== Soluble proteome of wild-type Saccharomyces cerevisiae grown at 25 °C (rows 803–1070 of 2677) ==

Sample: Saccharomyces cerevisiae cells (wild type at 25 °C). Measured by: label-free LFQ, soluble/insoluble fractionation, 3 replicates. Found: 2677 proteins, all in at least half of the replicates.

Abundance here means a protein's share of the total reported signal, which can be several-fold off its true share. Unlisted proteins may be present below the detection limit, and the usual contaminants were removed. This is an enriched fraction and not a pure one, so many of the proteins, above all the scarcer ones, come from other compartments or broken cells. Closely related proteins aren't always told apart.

HGH1 (Protein HGH1): 86 ppm; BNA3 (Probable kynurenine--oxoglutarate transaminase BNA3): 86 ppm; ARC35 (Actin-related protein 2/3 complex subunit 2): 85 ppm; PRO1 (Glutamate 5-kinase): 85 ppm; RTN1 (Reticulon-like protein 1): 85 ppm; ARC19 (Actin-related protein 2/3 complex subunit 4): 85 ppm; IMD2 (Inosine-5'-monophosphate dehydrogenase 2): 85 ppm; HSP12 (12 kDa heat shock protein): 85 ppm.
PRE1 (Proteasome subunit beta type-4): 85 ppm; RIX1 (Pre-rRNA-processing protein RIX1): 85 ppm; RPC10 (DNA-directed RNA polymerases I, II, and III subunit RPABC4): 85 ppm; TRM112 (Multifunctional methyltransferase subunit TRM112): 84 ppm; APE1 (Vacuolar aminopeptidase 1): 84 ppm; HEM1 (5-aminolevulinate synthase, mitochondrial): 84 ppm; RPL8A (Large ribosomal subunit protein eL8A): 84 ppm; APL6 (AP-3 complex subunit beta): 84 ppm.
ARG3 (Ornithine carbamoyltransferase): 84 ppm; MBR1 (Mitochondrial biogenesis regulation protein 1): 83 ppm; TMA22 (Translation machinery-associated protein 22): 83 ppm; RPT6 (26S proteasome regulatory subunit 8 homolog): 83 ppm; UBC13 (Ubiquitin-conjugating enzyme E2 13): 83 ppm; RPT1 (26S proteasome regulatory subunit 7 homolog): 83 ppm; AIM29 (Altered inheritance rate of mitochondria protein 29): 83 ppm; RPT3 (26S proteasome regulatory subunit 6B homolog): 82 ppm.
SER2 (Phosphoserine phosphatase): 82 ppm; SLT2 (Mitogen-activated protein kinase SLT2/MPK1): 82 ppm; SEM1 (26S proteasome complex subunit SEM1): 82 ppm; NHP2 (H/ACA ribonucleoprotein complex subunit NHP2): 82 ppm; MRD1 (Multiple RNA-binding domain-containing protein 1): 82 ppm; PST2 (Protoplast secreted protein 2): 82 ppm; APE4 (Aspartyl aminopeptidase 4): 82 ppm; CAB2 (Phosphopantothenate--cysteine ligase CAB2): 81 ppm.
LEU9 (2-isopropylmalate synthase 2, mitochondrial): 81 ppm; ESF1 (Pre-rRNA-processing protein ESF1): 81 ppm; HRB1 (Serine/arginine (SR)-type shuttling mRNA binding protein HRB1): 81 ppm; NSA1 (Ribosome biogenesis protein NSA1): 81 ppm; SHS1 (Seventh homolog of septin 1): 81 ppm; MEU1 (S-methyl-5'-thioadenosine phosphorylase): 80 ppm; PRB1 (Cerevisin): 80 ppm; PBP1 (PAB1-binding protein 1): 80 ppm.
CAB4 (Phosphopantetheine adenylyltransferase): 80 ppm; ASF1 (Histone chaperone ASF1): 79 ppm; ALO1 (D-arabinono-1,4-lactone oxidase): 79 ppm; XRN1 (5'-3' exoribonuclease 1): 79 ppm; CAJ1 (Protein CAJ1): 79 ppm; ATP16 (ATP synthase subunit delta, mitochondrial): 78 ppm; SPN1 (Transcription factor SPN1): 78 ppm; TRM8 (tRNA (guanine-N(7)-)-methyltransferase): 78 ppm.
YRB2 (Ran-specific GTPase-activating protein 2): 77 ppm; TRM7 (tRNA (cytidine(32)/guanosine(34)-2'-O)-methyltransferase): 77 ppm; MDY2 (Ubiquitin-like protein MDY2): 77 ppm; EMI2 (Putative glucokinase-2): 77 ppm; END3 (Actin cytoskeleton-regulatory complex protein END3): 77 ppm; RPF2 (Ribosome biogenesis protein RPF2): 77 ppm; SPB1 (27S pre-rRNA (guanosine(2922)-2'-O)-methyltransferase): 76 ppm; YTM1 (Ribosome biogenesis protein YTM1): 76 ppm.
ESS1 (Peptidyl-prolyl cis-trans isomerase ESS1): 76 ppm; SRP21 (Signal recognition particle subunit SRP21): 76 ppm; VMA8 (V-type proton ATPase subunit D): 76 ppm; RSP5 (E3 ubiquitin-protein ligase RSP5): 76 ppm; ARG7 (Arginine biosynthesis bifunctional protein ArgJ, mitochondrial): 76 ppm; YGR210C (Uncharacterized GTP-binding protein YGR210C): 75 ppm; PPH21 (Serine/threonine-protein phosphatase PP2A-1 catalytic subunit): 75 ppm; RNH70 (RNA exonuclease 1): 75 ppm.
CSE1 (Importin alpha re-exporter): 75 ppm; GCD6 (Translation initiation factor eIF2B subunit epsilon): 75 ppm; YCR087C-A (UPF0743 protein YCR087C-A): 75 ppm; MCM5 (Minichromosome maintenance protein 5): 75 ppm; MDN1 (Midasin): 75 ppm; RPA34 (DNA-directed RNA polymerase I subunit RPA34): 74 ppm; UTP25 (U3 small nucleolar RNA-associated protein 25): 74 ppm; GOR1 (Glyoxylate reductase 1): 74 ppm.
SOL2 (6-phosphogluconolactonase-like protein 2): 74 ppm; GSH1 (Glutamate--cysteine ligase): 74 ppm; THI80 (Thiamine pyrophosphokinase): 74 ppm; IKI3 (Elongator complex protein 1): 74 ppm; RPA12 (DNA-directed RNA polymerase I subunit RPA12): 73 ppm; SNF5 (SWI/SNF chromatin-remodeling complex subunit SNF5): 73 ppm; PRE7 (Proteasome subunit beta type-6): 73 ppm; NAT1 (N-terminal acetyltransferase A complex subunit NAT1): 72 ppm.
DUS3 (tRNA-dihydrouridine(47) synthase [NAD(P)(+)]): 72 ppm; SFB3 (SED5-binding protein 3): 72 ppm; UTP13 (U3 small nucleolar RNA-associated protein 13): 72 ppm; TIM9 (Mitochondrial import inner membrane translocase subunit TIM9): 72 ppm; APT2 (Adenine phosphoribosyltransferase 2): 72 ppm; RPL4B (Large ribosomal subunit protein uL4B): 72 ppm; BMS1 (Ribosome biogenesis protein BMS1): 72 ppm; CKA2 (Casein kinase II subunit alpha'): 72 ppm.
SDS23 (Protein SDS23): 71 ppm; STO1 (Nuclear cap-binding protein complex subunit 1): 71 ppm; SXM1 (Importin beta SMX1): 71 ppm; RDL2 (Thiosulfate sulfurtransferase RDL2, mitochondrial): 71 ppm; RAI1 (Decapping nuclease RAI1): 71 ppm; LYS20 (Homocitrate synthase, cytosolic isozyme): 71 ppm; RPN7 (26S proteasome regulatory subunit RPN7): 71 ppm; NUP159 (Nucleoporin NUP159): 71 ppm.
ERG7 (Lanosterol synthase ERG7): 71 ppm; CYB2 (L-lactate dehydrogenase (cytochrome)): 71 ppm; YHI9 (Uncharacterized isomerase YHI9): 71 ppm; CRM1 (Exportin-1): 70 ppm; GAS5 (1,3-beta-glucanosyltransferase GAS5): 70 ppm; MAK11 (Protein MAK11): 70 ppm; EMW1 (Essential for maintenance of the cell wall protein 1): 70 ppm; EFG1 (rRNA-processing protein EFG1): 69 ppm.
NUM1 (Nuclear migration protein NUM1): 69 ppm; NOP13 (Nucleolar protein 13): 69 ppm; MNN4 (Mannosyltransferase regulator 4): 69 ppm; GLO1 (Glyoxalase I): 69 ppm; TAE1 (Alpha N-terminal protein methyltransferase 1): 69 ppm; ISW1 (ISWI chromatin-remodeling complex ATPase ISW1): 69 ppm; SNF4 (5'-AMP-activated protein kinase subunit gamma): 69 ppm; YSA1 (ADP-ribose pyrophosphatase): 69 ppm.
AOS1 (DNA damage tolerance protein RHC31): 68 ppm; MGM101 (Mitochondrial genome maintenance protein MGM101): 68 ppm; LAP2 (Leucine aminopeptidase 2): 68 ppm; YOL098C (Uncharacterized protein YOL098C): 68 ppm; PRE2 (Proteasome subunit beta type-5): 68 ppm; YBR242W (5'-deoxynucleotidase YBR242W): 67 ppm; PAN6 (Pantoate--beta-alanine ligase): 67 ppm; TPS3 (Trehalose synthase complex regulatory subunit TPS3): 67 ppm.
MET7 (Folylpolyglutamate synthase): 67 ppm; NHP6B (Non-histone chromosomal protein 6B): 67 ppm; BUR6 (Negative cofactor 2 complex subunit alpha): 67 ppm; PDR16 (Phosphatidylinositol transfer protein PDR16): 67 ppm; ARF2 (ADP-ribosylation factor 2): 66 ppm; INH1 (F(1)-ATPase inhibitor IF(1), mitochondrial): 66 ppm; RPB4 (DNA-directed RNA polymerase II subunit RPB4): 66 ppm; BNA1 (3-hydroxyanthranilate 3,4-dioxygenase): 66 ppm.
ENT1 (Epsin-1): 66 ppm; MMS2 (Ubiquitin-conjugating enzyme variant MMS2): 66 ppm; NOP6 (Nucleolar protein 6): 66 ppm; YFH1 (Frataxin homolog, mitochondrial): 65 ppm; NIP7 (60S ribosome subunit biogenesis protein NIP7): 65 ppm; TPD3 (Protein phosphatase PP2A regulatory subunit A): 65 ppm; DOA1 (Protein DOA1): 65 ppm; GAS3 (Probable 1,3-beta-glucanosyltransferase GAS3): 65 ppm.
BCH1 (Protein BCH1): 65 ppm; RFA2 (Replication factor A protein 2): 65 ppm; SRP72 (Signal recognition particle subunit SRP72): 64 ppm; SEC4 (Ras-related protein SEC4): 64 ppm; ACP1 (Acyl carrier protein, mitochondrial): 64 ppm; POB3 (FACT complex subunit POB3): 64 ppm; RPN5 (26S proteasome regulatory subunit RPN5): 64 ppm; SSF1 (Ribosome biogenesis protein SSF1): 64 ppm.
BBC1 (Myosin tail region-interacting protein MTI1): 64 ppm; YNL108C (Uncharacterized protein YNL108C): 64 ppm; CAR1 (Arginase): 64 ppm; GCV1 (Aminomethyltransferase, mitochondrial): 63 ppm; HIS6 (1-(5-phosphoribosyl)-5-[(5-phosphoribosylamino)methylideneamino] imidazole-4-carboxamide isomerase): 63 ppm; DCP2 (m7GpppN-mRNA hydrolase): 63 ppm; PLB1 (Lysophospholipase 1): 63 ppm; AMD1 (AMP deaminase): 63 ppm.
PCS60 (Oxalate--CoA ligase): 63 ppm; UTP22 (U3 small nucleolar RNA-associated protein 22): 62 ppm; DRS1 (ATP-dependent RNA helicase DRS1): 62 ppm; RTG2 (Retrograde regulation protein 2): 62 ppm; UTP8 (U3 small nucleolar RNA-associated protein 8): 62 ppm; NOP16 (Nucleolar protein 16): 61 ppm; GRX4 (Monothiol glutaredoxin-4): 61 ppm; KRE33 (RNA cytidine acetyltransferase): 61 ppm.
TMA20 (Translation machinery-associated protein 20): 61 ppm; SNF7 (Vacuolar-sorting protein SNF7): 61 ppm; DEF1 (RNA polymerase II degradation factor 1): 61 ppm; ATX1 (Copper chaperone ATX1): 61 ppm; NUP100 (Nucleoporin NUP100/NSP100): 61 ppm; BDH1 ((R,R)-butanediol dehydrogenase): 61 ppm; RRP1 (Ribosomal RNA-processing protein 1): 61 ppm; BUD21 (U3 small nucleolar RNA-associated protein 16): 61 ppm.
BFR2 (Protein BFR2): 61 ppm; ESC1 (Silent chromatin protein ESC1): 60 ppm; RRP3 (ATP-dependent rRNA helicase RRP3): 60 ppm; TKL2 (Transketolase 2): 60 ppm; TOM70 (Mitochondrial import receptor subunit TOM70): 60 ppm; GCS1 (ADP-ribosylation factor GTPase-activating protein GCS1): 60 ppm; LEO1 (RNA polymerase-associated protein LEO1): 60 ppm; DBP6 (ATP-dependent RNA helicase DBP6): 60 ppm.
SIT4 (Serine/threonine-protein phosphatase PP1-1): 60 ppm; TWF1 (Twinfilin-1): 60 ppm; UTP10 (U3 small nucleolar RNA-associated protein 10): 60 ppm; FMP41 (Oxaloacetate tautomerase FMP41, mitochondrial): 59 ppm; RPL26A (Large ribosomal subunit protein uL24A): 59 ppm; PRS4 (Ribose-phosphate pyrophosphokinase 4): 59 ppm; RRS1 (Regulator of ribosome biosynthesis): 59 ppm; CNB1 (Calcineurin subunit B): 59 ppm.
RPE1 (Ribulose-phosphate 3-epimerase): 59 ppm; PIN3 ([PSI+] inducibility protein 3): 59 ppm; RVS161 (Reduced viability upon starvation protein 161): 59 ppm; ECM14 (Inactive metallocarboxypeptidase ECM14): 59 ppm; PDX1 (Pyruvate dehydrogenase complex protein X component, mitochondrial): 59 ppm; ELP2 (Elongator complex protein 2): 58 ppm; NPY1 (NAD-capped RNA hydrolase NPY1): 58 ppm; STE23 (A-factor-processing enzyme): 58 ppm.
UTP9 (U3 small nucleolar RNA-associated protein 9): 58 ppm; UBA4 (Adenylyltransferase and sulfurtransferase UBA4): 58 ppm; YGR266W (Uncharacterized protein YGR266W): 58 ppm; HSP150 (Cell wall mannoprotein HSP150): 58 ppm; RPT4 (26S proteasome subunit RPT4): 58 ppm; MAK16 (Protein MAK16): 57 ppm; ADI1 (Acireductone dioxygenase): 57 ppm; RIB4 (6,7-dimethyl-8-ribityllumazine synthase): 57 ppm.
KAE1 (tRNA N6-adenosine threonylcarbamoyltransferase): 57 ppm; ENP2 (Ribosome biogenesis protein ENP2): 57 ppm; RVS167 (Reduced viability upon starvation protein 167): 57 ppm; YBR085C-A (Uncharacterized protein YBR085C-A): 57 ppm; RHO1 (GTP-binding protein RHO1): 57 ppm; PAT1 (Deadenylation-dependent mRNA-decapping factor PAT1): 57 ppm; NDE1 (External NADH-ubiquinone oxidoreductase 1, mitochondrial): 56 ppm; MSS116 (ATP-dependent RNA helicase MSS116, mitochondrial): 56 ppm.
SQT1 (Ribosome assembly protein SQT1): 56 ppm; MAS1 (Mitochondrial-processing peptidase subunit beta): 56 ppm; MYO5 (Myosin-5): 56 ppm; TOS1 (Probable circularly permuted 1,3-beta-glucanase TOS1): 55 ppm; GCD1 (Translation initiation factor eIF2B subunit gamma): 55 ppm; YGL039W (Putative uncharacterized oxidoreductase YGL039W): 55 ppm; RRP15 (Ribosomal RNA-processing protein 15): 55 ppm; MBP1 (Transcription factor MBP1): 55 ppm.
KGD2 (Dihydrolipoyllysine-residue succinyltransferase component of 2-oxoglutarate dehydrogenase complex, mitochondrial): 55 ppm; SRP54 (Signal recognition particle subunit SRP54): 55 ppm; TY1B-MR1 (Transposon Ty1-MR1 Gag-Pol polyprotein): 55 ppm; PRM15 (Phosphoribomutase): 55 ppm; YGR237C (Uncharacterized protein YGR237C): 55 ppm; ECM1 (Shuttling pre-60S factor ECM1): 55 ppm; PET10 (Protein PET10): 55 ppm; QNS1 (Glutamine-dependent NAD(+) synthetase): 54 ppm.
RMT2 (Protein arginine N-methyltransferase 2): 54 ppm; NAS6 (Probable 26S proteasome regulatory subunit p28): 54 ppm; ARC18 (Actin-related protein 2/3 complex subunit 3): 54 ppm; IGO1 (mRNA stability protein IGO1): 54 ppm; SCS2 (Vesicle-associated membrane protein-associated protein SCS2): 54 ppm; CUE5 (Ubiquitin-binding protein CUE5): 54 ppm; CMS1 (Protein CMS1): 54 ppm; PUS4 (tRNA pseudouridine synthase 4): 53 ppm.
SNF1 (Carbon catabolite-derepressing protein kinase): 53 ppm; GCD14 (tRNA (adenine(58)-N(1))-methyltransferase catalytic subunit TRM61): 53 ppm; HIS4 (Histidine biosynthesis trifunctional protein): 53 ppm; YPK1 (Serine/threonine-protein kinase YPK1): 53 ppm; RPB9 (DNA-directed RNA polymerase II subunit RPB9): 53 ppm; MAP2 (Methionine aminopeptidase 2): 53 ppm; BRO1 (Vacuolar-sorting protein BRO1): 53 ppm; LTV1 (Protein LTV1): 53 ppm.
TIF4632 (Eukaryotic initiation factor 4F subunit p130): 53 ppm; REG1 (Resistance to glucose repression protein 1): 53 ppm; NOC3 (Nucleolar complex-associated protein 3): 53 ppm; RIB3 (3,4-dihydroxy-2-butanone 4-phosphate synthase): 52 ppm; LSB3 (LAS seventeen-binding protein 3): 52 ppm; DID2 (Vacuolar protein-sorting-associated protein 46): 52 ppm; WWM1 (WW domain-containing protein WWM1): 52 ppm; RIO2 (Serine/threonine-protein kinase RIO2): 52 ppm.
YOR131C (Uncharacterized hydrolase YOR131C): 52 ppm; CET1 (mRNA-capping enzyme subunit beta): 52 ppm; RSM26 (Small ribosomal subunit protein mS42): 52 ppm; SUB1 (RNA polymerase II transcriptional coactivator SUB1): 52 ppm; ACL4 (Assembly chaperone of RPL4): 52 ppm; LSM12 (Protein LSM12): 52 ppm; CTR9 (RNA polymerase-associated protein CTR9): 52 ppm; YMR178W (Uncharacterized protein YMR178W): 51 ppm.
TOA2 (Transcription initiation factor IIA subunit 2): 51 ppm; CHS5 (Chitin biosynthesis protein CHS5): 51 ppm; NMA1 (Nicotinamide/nicotinic acid mononucleotide adenylyltransferase 1): 51 ppm; AFG2 (ATPase family gene 2 protein): 51 ppm; TUB3 (Tubulin alpha-3 chain): 51 ppm; TRX3 (Thioredoxin-3, mitochondrial): 51 ppm; TSR2 (Pre-rRNA-processing protein TSR2): 51 ppm; YGR111W (Uncharacterized protein YGR111W): 50 ppm.
PTA1 (Pre-tRNA-processing protein PTA1): 50 ppm; RTT102 (Regulator of Ty1 transposition protein 102): 50 ppm; GIM3 (Prefoldin subunit 4): 50 ppm; GCD10 (tRNA (adenine(58)-N(1))-methyltransferase non-catalytic subunit TRM6): 50 ppm.